== Mus musculus Bbs9 – Protein PTHB1 ==

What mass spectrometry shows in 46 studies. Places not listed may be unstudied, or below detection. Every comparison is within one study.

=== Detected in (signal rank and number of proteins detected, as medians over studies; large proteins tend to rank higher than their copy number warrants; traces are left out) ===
femur	#100 of 6200 (1 study)
pelvis	#140 of 6100 (1 study)
forearm bone	#170 of 6400 (1 study)
calvaria	#400 of 4600 (1 study)
neural retina	#1300 of 6200 (2 studies, 810 to 1900)
retina	#1300 of 4500 (9 studies, middle half 970 to 2000)
N9 microglia	#1900 of 6300 (1 study)
cortical astrocytes	#2200 of 6500 (1 study)
NSC-34 cells	#2300 of 6300 (1 study)
round spermatids	#2800 of 6100 (2 studies, 2400 to 3100)
hypothalamus	#3100 of 7100 (2 studies, 1700 to 4500)
striatum	#3700 of 8800 (1 study)
testis	#3200 of 5900 (5 studies, 2600 to 3800)
forebrain	#3700 of 7600 (1 study)
brain	#4200 of 7500 (6 studies, 160 to 6800)
lung	#4300 of 6600 (1 study)
spermatocytes	#4500 of 7000 (1 study)
brain endothelial cells	#4700 of 7200 (1 study)
thalamus	#5200 of 8800 (1 study)
pancreatic islets	#5200 of 8500 (2 studies, 4900 to 5500)
cerebral cortex	#4900 of 7200 (3 studies, 4600 to 5000)
pluripotent stem cells	#4900 of 7000 (1 study)
kidney	#6200 of 11000 (1 study)
glomeruli	#6400 of 9700 (1 study)
liver	#6700 of 11000 (1 study)

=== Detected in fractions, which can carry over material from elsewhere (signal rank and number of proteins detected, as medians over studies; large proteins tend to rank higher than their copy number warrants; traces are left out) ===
retina photoreceptor segments, photoreceptor segments	#340 of 3000 (1 study)
retina, membranes	#530 of 4200 (1 study)

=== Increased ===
Ndufs4 knockout vs non-targeting control, in allograft tumors of mouse melanoma cells grown in C57BL/6 mice: 1.5x (n=4)
early pachytene vs zygotene spermatocytes, in sorted male germ cells from mouse testis: 1.8x (n=3)

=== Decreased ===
Myc knockout vs control, in splenic follicular B cells from mice, sorted and activated in culture with anti-IgM and IL-4 for 24 h: quantified only in Control (n=3)
AdipoR1 knockout vs wild type, in neural retina of mice: quantified only in WT retina (n=6)
Rho P23H/WT retinitis pigmentosa model vs wild type, in retinas of adult C57BL/6J mice: 1.7x (n=8)

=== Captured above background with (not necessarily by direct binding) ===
wild-type Cplx4 peptide pull-down vs SNARE-binding-deficient mutant Cplx4 peptide pull-down, in Cplx4 peptide affinity purifications from detergent extracts of adult mouse retina: 3x (n=6, technical repeats)

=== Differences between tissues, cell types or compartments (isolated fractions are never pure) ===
outer nuclear layer vs photoreceptor segments, in control mice, in Mus musculus: 16x lower (n=6)